SPG11 – Isoform of A0A5F5PNR3, SPG11 vesicle trafficking associated, spatacsin, Equus caballus [A0A3Q2I3J2]

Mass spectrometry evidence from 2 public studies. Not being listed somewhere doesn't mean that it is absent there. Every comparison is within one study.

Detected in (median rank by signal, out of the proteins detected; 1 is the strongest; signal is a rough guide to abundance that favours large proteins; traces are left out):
* left ventricle [#340 of 2700 (1 study)]
* left atrium [#590 of 2800 (2 studies, 570 to 610)]
* right atrium [#700 of 3000 (1 study)]